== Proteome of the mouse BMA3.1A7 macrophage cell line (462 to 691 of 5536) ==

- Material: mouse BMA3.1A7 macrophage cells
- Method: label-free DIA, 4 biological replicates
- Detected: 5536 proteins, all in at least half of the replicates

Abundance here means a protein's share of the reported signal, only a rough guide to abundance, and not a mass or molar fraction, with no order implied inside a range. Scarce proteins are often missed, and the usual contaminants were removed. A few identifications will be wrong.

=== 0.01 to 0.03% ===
Acetoacetyl-CoA synthetase (Aacs) [Q9D2R0]; Alanine--tRNA ligase, cytoplasmic (Aars1) [Q8BGQ7]; ATP-binding cassette sub-family F member 1 (Abcf1) [Q6P542]; ATP-binding cassette sub-family F member 2 (Abcf2) [Q99LE6]; Acetyl-CoA acetyltransferase, mitochondrial (Acat1) [Q8QZT1]; ATP-citrate synthase (Acly) [Q91V92]; Alpha-actinin-4 (Actn4) [P57780]; Aminoacylase-1 (Acy1) [Q99JW2]; Adenylosuccinate synthetase isozyme 2 (Adss2) [P46664]; 1,5-anhydro-D-fructose reductase (Akr1e2) [Q9DCT1]; Fructose-bisphosphate aldolase C (Aldoc) [P05063]; Arachidonate 5-lipoxygenase-activating protein (Alox5ap) [P30355]; THO complex subunit 4 (Alyref) [O08583]; AMP deaminase 2 (Ampd2) [Q9DBT5]; Acidic leucine-rich nuclear phosphoprotein 32 family member A (Anp32a) [O35381]; Rho GDP-dissociation inhibitor 2 (Arhgdib) [Q61599]; ADP-ribosylation factor-like protein 8B (Arl8b) [Q9CQW2]; Actin-related protein 2/3 complex subunit 2 (Arpc2) [Q9CVB6]; Copper transport protein ATOX1 (Atox1) [O08997]; Sarcoplasmic/endoplasmic reticulum calcium ATPase 2 (Atp2a2) [O55143].
Potassium-transporting ATPase alpha chain 1 (Atp4a/Atp1a3/Atp1a1) [Q64436]; ATP synthase F(1) complex subunit epsilon, mitochondrial (Atp5f1e) [P56382]; ATPase inhibitor, mitochondrial (Atp5if1) [O35143]; ATP synthase peripheral stalk subunit b, mitochondrial (Atp5pb) [Q9CQQ7]; V-type proton ATPase subunit E 1 (Atp6v1e1) [P50518]; Ataxin-2-like protein (Atxn2l) [Q7TQH0]; Barrier-to-autointegration factor (Banf1) [O54962]; Bridging integrator 2 (Bin2) [D3Z6Q9]; Bleomycin hydrolase (Blmh) [Q8R016]; Flavin reductase (NADPH) (Blvrb) [Q923D2]; BolA-like protein 2 (Bola2) [Q8BGS2]; Ribosome biogenesis protein BOP1 (Bop1) [P97452]; Mitotic checkpoint protein BUB3 (Bub3) [Q9WVA3]; eIF5-mimic protein 2 (Bzw1) [Q9CQC6]; eIF5-mimic protein 1 (Bzw2) [Q2L4X1]; Carbonic anhydrase 2 (Ca2) [P00920]; Multifunctional protein CAD (Cad) [B2RQC6]; Calmodulin-1 (Calm1/Calm2/Calm3) [P0DP26]; Caprin-1 (Caprin1) [Q60865]; F-actin-capping protein subunit alpha-1 (Capza1) [P47753].
T-complex protein 1 subunit zeta-2 (Cct6b) [Q61390]; CD44 antigen (Cd44) [P15379]; Hsp90 co-chaperone Cdc37 (Cdc37) [Q61081]; Chromodomain-helicase-DNA-binding protein 5 (Chd5/Chd4) [A2A8L1]; Chromatin target of PRMT1 protein (Chtop) [Q9CY57]; Chloride intracellular channel protein 4 (Clic4) [Q9QYB1]; Methylosome subunit pICln (Clns1a) [Q61189]; UMP-CMP kinase (Cmpk1) [Q9DBP5]; Coatomer subunit alpha (Copa) [Q8CIE6]; Cytochrome c oxidase subunit 5B, mitochondrial (Cox5b) [P19536]; Cytochrome c oxidase subunit 6B1 (Cox6b1) [P56391]; Cytochrome c oxidase subunit 6C (Cox6c) [Q9CPQ1]; Casein kinase II subunit alpha (Csnk2a1) [Q60737]; Dynactin subunit 2 (Dctn2) [Q99KJ8]; ATP-dependent RNA helicase DDX18 (Ddx18) [Q8K363]; Spliceosome RNA helicase Ddx39b (Ddx39b) [Q9Z1N5]; ATP-dependent RNA helicase DDX3X (Ddx3x) [Q62167]; Density-regulated protein (Denr) [Q9CQJ6]; H/ACA ribonucleoprotein complex subunit DKC1 (Dkc1) [Q9ESX5]; Dihydrolipoyllysine-residue acetyltransferase component of pyruvate dehydrogenase complex, mitochondrial (Dlat) [Q8BMF4].
Dihydrolipoyllysine-residue succinyltransferase component of 2-oxoglutarate dehydrogenase complex, mitochondrial (Dlst) [Q9D2G2]; DnaJ homolog subfamily C member 8 (Dnajc8) [Q6NZB0]; Cytoplasmic dynein 1 light intermediate chain 1 (Dync1li1) [Q8R1Q8]; Endothelial differentiation-related factor 1 (Edf1) [Q9JMG1]; 116 kDa U5 small nuclear ribonucleoprotein component (Eftud2) [O08810]; EH domain-containing protein 1 (Ehd1) [Q9WVK4]; Eukaryotic translation initiation factor 2 subunit 3, X-linked (Eif2s3x/Eif2s3y) [Q9Z0N1]; Eukaryotic translation initiation factor 3 subunit B (Eif3b) [Q8JZQ9]; Eukaryotic translation initiation factor 3 subunit D (Eif3d) [O70194]; Eukaryotic translation initiation factor 3 subunit I (Eif3i) [Q9QZD9]; Eukaryotic translation initiation factor 3 subunit J-A (Eif3j1/Eif3j2) [Q3UGC7]; Eukaryotic translation initiation factor 3 subunit L (Eif3l) [Q8QZY1]; Eukaryotic translation initiation factor 4E (Eif4e) [P63073]; Eukaryotic translation initiation factor 5 (Eif5) [P59325]; Elongin-C (Eloc) [P83940]; Embigin (Emb) [P21995]; Bifunctional glutamate/proline--tRNA ligase (Eprs1) [Q8CGC7]; Endoplasmic reticulum resident protein 44 (Erp44) [Q9D1Q6]; S-formylglutathione hydrolase (Esd) [Q9R0P3]; Electron transfer flavoprotein subunit alpha, mitochondrial (Etfa) [Q99LC5].
Electron transfer flavoprotein subunit beta (Etfb) [Q9DCW4]; Phenylalanine--tRNA ligase beta subunit (Farsb) [Q9WUA2]; Flap endonuclease 1 (Fen1) [P39749]; Fermitin family homolog 3 (Fermt3) [Q8K1B8]; Fumarate hydratase, mitochondrial (Fh) [P97807]; Peptidyl-prolyl cis-trans isomerase FKBP5 (Fkbp5) [Q64378]; Formin-like protein 1 (Fmnl1) [Q9JL26]; Far upstream element-binding protein 1 (Fubp1) [Q91WJ8]; Ras GTPase-activating protein-binding protein 1 (G3bp1) [P97855]; Ras GTPase-activating protein-binding protein 2 (G3bp2) [P97379]; H/ACA ribonucleoprotein complex subunit 1 (Gar1) [Q9CY66]; Glutaminase kidney isoform, mitochondrial (Gls) [D3Z7P3]; Glutamate dehydrogenase 1, mitochondrial (Glud1) [P26443]; Guanine nucleotide-binding protein G(i) subunit alpha-1 (Gnai1/Gnai2/Gnai3) [B2RSH2]; Eukaryotic peptide chain release factor GTP-binding subunit ERF3B (Gspt2/Gspt1) [Q149F3]; GTP-binding protein 4 (Gtpbp4) [Q99ME9]; Trifunctional enzyme subunit beta, mitochondrial (Hadhb) [Q99JY0]; Histidine--tRNA ligase, cytoplasmic (Hars1) [Q61035]; Vigilin (Hdlbp) [Q8VDJ3]; Hexokinase-3 (Hk3) [Q3TRM8].
Heterogeneous nuclear ribonucleoprotein A0 (Hnrnpa0) [Q9CX86]; Heterogeneous nuclear ribonucleoprotein H (Hnrnph1) [O35737]; Hypoxanthine-guanine phosphoribosyltransferase (Hprt1) [P00493]; Very-long-chain 3-oxoacyl-CoA reductase (Hsd17b12) [O70503]; Heat shock 70 kDa protein 4 (Hspa4) [Q61316]; Inosine-5'-monophosphate dehydrogenase 2 (Impdh2) [P24547]; Importin-7 (Ipo7) [Q9EPL8]; Ras GTPase-activating-like protein IQGAP1 (Iqgap1) [Q9JKF1]; Jupiter microtubule associated homolog 1 (Jpt1) [P97825]; KH domain-containing, RNA-binding, signal transduction-associated protein 1 (Khdrbs1) [Q60749]; Lysosome-associated membrane glycoprotein 1 (Lamp1) [P11438]; Cytosol aminopeptidase (Lap3) [Q9CPY7]; La-related protein 4 (Larp4) [Q8BWW4]; Leucine--tRNA ligase, cytoplasmic (Lars1) [Q8BMJ2]; Galectin-3 (Lgals3) [P16110]; Lon protease homolog, mitochondrial (Lonp1) [Q8CGK3]; Cell growth-regulating nucleolar protein (Lyar) [Q08288]; Cation-dependent mannose-6-phosphate receptor (M6pr) [P24668]; MARCKS-related protein (Marcksl1) [P28667]; S-adenosylmethionine synthase isoform type-2 (Mat2a) [Q3THS6].
Matrin-3 (Matr3) [Q8K310]; Muscleblind-like protein 3 (Mbnl3/Mbnl1) [Q8R003]; DNA replication licensing factor MCM2 (Mcm2) [P97310]; DNA replication licensing factor MCM3 (Mcm3) [P25206]; DNA replication licensing factor MCM4 (Mcm4) [P49717]; DNA replication licensing factor MCM5 (Mcm5) [P49718]; DNA replication licensing factor MCM6 (Mcm6) [P97311]; Mannosyl-oligosaccharide glucosidase (Mogs) [Q80UM7]; S-methyl-5'-thioadenosine phosphorylase (Mtap) [Q9CQ65]; Monofunctional C1-tetrahydrofolate synthase, mitochondrial (Mthfd1l) [Q3V3R1]; Bifunctional methylenetetrahydrofolate dehydrogenase/cyclohydrolase, mitochondrial (Mthfd2) [P18155]; MYG1 exonuclease (Myg1) [Q9JK81]; Myosin-11 (Myh11/Myh9) [O08638]; Nicotinamide phosphoribosyltransferase (Nampt) [Q99KQ4]; Protein NDRG1 (Ndrg1) [Q62433]; 28S rRNA (cytosine-C(5))-methyltransferase (Nop2) [Q922K7]; Nucleolar protein 56 (Nop56) [Q9D6Z1]; Nucleoplasmin-3 (Npm3) [Q9CPP0]; RNA cytosine C(5)-methyltransferase NSUN2 (Nsun2) [Q1HFZ0]; 2-oxoglutarate dehydrogenase complex component E1 (Ogdh) [Q60597].
Bifunctional phosphoribosylaminoimidazole carboxylase/phosphoribosylaminoimidazole succinocarboxamide synthetase (Paics) [Q9DCL9]; PEST proteolytic signal-containing nuclear protein (Pcnp) [Q6P8I4]; Programmed cell death protein 5 (Pdcd5) [P56812]; Programmed cell death 6-interacting protein (Pdcd6ip) [Q9WU78]; Protein disulfide-isomerase A4 (Pdia4) [P08003]; Prefoldin subunit 2 (Pfdn2) [O70591]; 6-phosphogluconolactonase (Pgls) [Q9CQ60]; Cytosolic phospholipase A2 (Pla2g4a) [P47713]; Plectin (Plec) [Q9QXS1]; Perilipin-3 (Plin3) [Q9DBG5]; Inorganic pyrophosphatase (Ppa1) [Q9D819]; Protein phosphatase 1G (Ppm1g) [Q61074]; Thioredoxin-dependent peroxide reductase, mitochondrial (Prdx3) [P20108]; Prolyl endopeptidase (Prep) [Q9QUR6]; Glucosidase 2 subunit beta (Prkcsh) [O08795]; U4/U6 small nuclear ribonucleoprotein Prp31 (Prpf31) [Q8CCF0]; Pre-mRNA-processing-splicing factor 8 (Prpf8) [Q99PV0]; PC4 and SFRS1-interacting protein (Psip1) [Q99JF8]; Proteasome subunit alpha type-6 (Psma6) [Q9QUM9]; Proteasome subunit beta type-2 (Psmb2) [Q9R1P3].
Proteasome subunit beta type-4 (Psmb4) [P99026]; Proteasome subunit beta type-6 (Psmb6) [Q60692]; 26S proteasome regulatory subunit 4 (Psmc1) [P62192]; 26S proteasome regulatory subunit 7 (Psmc2) [P46471]; 26S proteasome regulatory subunit 6A (Psmc3) [O88685]; 26S proteasome regulatory subunit 6B (Psmc4) [P54775]; 26S proteasome regulatory subunit 10B (Psmc6) [P62334]; 26S proteasome non-ATPase regulatory subunit 11 (Psmd11) [Q8BG32]; Proteasome activator complex subunit 2 (Psme2) [P97372]; Proteasome activator complex subunit 3 (Psme3) [P61290]; Polypyrimidine tract-binding protein 3 (Ptbp3) [Q8BHD7]; Receptor-type tyrosine-protein phosphatase C (Ptprc) [P06800]; Pyrroline-5-carboxylate reductase 2 (Pycr2) [Q922Q4]; Glutamine--tRNA ligase (Qars1) [Q8BML9]; Dihydropteridine reductase (Qdpr) [Q8BVI4]; Ras-related protein Rab-11B (Rab11b/Rab11a) [P46638]; Ras-related protein Rab-14 (Rab14) [Q91V41]; Ras-related protein Rab-1B (Rab1b) [Q9D1G1]; Ras-related protein Rab-6A (Rab6a) [P35279]; Ras-related C3 botulinum toxin substrate 1 (Rac1) [P63001].
RNA-binding protein 8A (Rbm8a) [Q9CWZ3]; Regulator of chromosome condensation (Rcc1) [Q8VE37]; Transforming protein RhoA (Rhoa) [Q9QUI0]; RNA-binding protein with serine-rich domain 1 (Rnps1) [Q99M28]; Ribosome-binding protein 1 (Rrbp1) [Q99PL5]; Ribonucleoside-diphosphate reductase large subunit (Rrm1) [P07742]; Ribosome biogenesis regulatory protein homolog (Rrs1) [Q9CYH6]; RNA-splicing ligase RtcB homolog (Rtcb) [Q99LF4]; Protein S100-A11 (S100a11) [P50543]; Histone deacetylase complex subunit SAP18 (Sap18) [O55128]; Septin-7 (Septin7) [O55131]; Splicing factor 3B subunit 1 (Sf3b1) [Q99NB9]; Splicing factor 3B subunit 6 (Sf3b6) [P59708]; Serine hydroxymethyltransferase, cytosolic (Shmt1) [P50431]; Monocarboxylate transporter 4 (Slc16a3) [P57787]; Large neutral amino acids transporter small subunit 1 (Slc7a5) [Q9Z127]; U1 small nuclear ribonucleoprotein 70 kDa (Snrnp70) [Q62376]; U1 small nuclear ribonucleoprotein A (Snrpa) [Q62189]; NHP2-like protein 1 (Snu13) [Q9D0T1]; Sorting nexin-3 (Snx3) [O70492].
Superoxide dismutase [Mn], mitochondrial (Sod2) [P09671]; Protein SON (Son) [Q9QX47]; Sorbitol dehydrogenase (Sord) [Q64442]; Serrate RNA effector molecule homolog (Srrt) [Q99MR6]; Serine/arginine-rich splicing factor 5 (Srsf5) [O35326]; Small ubiquitin-related modifier 1 (Sumo1) [P63166]; TBC1 domain family member 8B (Tbc1d8b) [A3KGB4]; Tubulin-specific chaperone A (Tbca) [P48428]; Transcription elongation factor A protein 1 (Tcea1) [P10711]; Treacle protein (Tcof1) [O08784]; Thyroid hormone receptor-associated protein 3 (Thrap3) [Q569Z6]; Transmembrane emp24 domain-containing protein 5 (Tmed5) [Q9CXE7]; Transmembrane emp24 domain-containing protein 9 (Tmed9) [Q99KF1]; Mitochondrial import receptor subunit TOM34 (Tomm34) [Q9CYG7]; Thioredoxin (Txn) [P10639]; Thioredoxin domain-containing protein 17 (Txndc17) [Q9CQM5]; Thioredoxin-like protein 1 (Txnl1) [Q8CDN6]; Thioredoxin reductase 1, cytoplasmic (Txnrd1) [Q9JMH6]; UDP-N-acetylhexosamine pyrophosphorylase-like protein 1 (Uap1l1) [Q3TW96]; SUMO-activating enzyme subunit 2 (Uba2) [Q9Z1F9].
Ubiquitin carboxyl-terminal hydrolase 14 (Usp14) [Q9JMA1]; Ubiquitin carboxyl-terminal hydrolase 39 (Usp39) [Q3TIX9]; Ubiquitin carboxyl-terminal hydrolase 5 (Usp5) [P56399]; Vesicle-associated membrane protein-associated protein B (Vapb) [Q9QY76]; Valine--tRNA ligase (Vars1) [Q9Z1Q9]; Vasodilator-stimulated phosphoprotein (Vasp) [P70460]; WD repeat-containing protein 1 (Wdr1) [O88342]; Y-box-binding protein 3 (Ybx3) [Q9JKB3]; 14-3-3 protein eta (Ywhah) [P68510]; BUB3-interacting and GLEBS motif-containing protein ZNF207 (Znf207) [Q9JMD0].